Title: Polar metabolites in serum of fed, tamoxifen-treated control mice (HILIC positive mode)

Serum was collected from fed control (TgL) mice after tamoxifen injection and profiled for small polar metabolites by hydrophilic-interaction LC-MS in positive ionization mode. These mice are the controls for a tamoxifen-inducible line that expresses leukemia inhibitory factor, a cytokine linked to cachexia.

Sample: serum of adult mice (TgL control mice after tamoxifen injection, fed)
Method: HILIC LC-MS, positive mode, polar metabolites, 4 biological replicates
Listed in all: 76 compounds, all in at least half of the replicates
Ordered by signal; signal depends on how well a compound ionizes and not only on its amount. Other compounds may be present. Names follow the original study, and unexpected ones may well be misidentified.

1. Carnitine
2. Betaine
3. Creatine
4. Arginine
5. Glutamine
6. Proline
7. Phenylalanine
8. Leucine
9. Tryptophan
10. CAR 3:0
11. Creatinine
12. Lysine
13. Methionine
14. Isoleucine
15. Tyrosine
16. Histidine
17. Taurine
18. Alanine
19. CAR 4:0
20. Citrulline
21. Ornithine
22. Methylnicotinamide
23. Threonine
24. Dimethylarginine
25. Glycerophosphocholine
26. Thiamine
27. Glutamic acid
28. 4-Guanidinobutanoic acid
29. Serine
30. Asparagine
31. 1-Methylimidazole acetic acid
32. Dimethylglycine
33. 1-Methylhistidine
34. N-Acetylarginine
35. Urocanic acid
36. Methylguanidine
37. Guanidoacetic acid
38. CAR 16:0
39. N-Acetylglutamine
40. Homoarginine
41. Hypotaurine
42. Glycine
43. Methionine sulfoxide
44. Phosphocreatine
45. Cystine
46. N-Acetylornithine
47. Pantothenic acid
48. Acetoacetic acid
49. Adenosine
50. CAR 8:0
51. Phosphocholine
52. 5-Methylcytosine
53. Glutathione
54. Kynurenine
55. Acetyllysine
56. Carnosine
57. Cytidine
58. Glycerol 3-phosphate
59. Anserine
60. Homocitrulline
61. N-Acetylglutamic acid
62. Imidazoleacetic acid
63. CAR 10:0
64. Aspartic acid
65. Hydroxyindoleacetic acid
66. N-Acetylmethionine
67. N-Acetyltyrosine
68. 5'-Methylthioadenosine
69. S-Adenosylmethionine
70. 3-Hydroxyanthranilic acid
71. Hypoxanthine
72. Glutathione disulfide
73. Uridine
74. Phenylacetylglycine
75. Glucose 6-phosphate
76. Homocarnosine

Carnitine, betaine and creatine dominate, followed by arginine and glutamine. Short-chain acylcarnitines such as propionyl- (CAR 3:0) and butyryl-carnitine (CAR 4:0) are prominent. Ion counts depend on ionization efficiency, so ranks do not equal concentrations.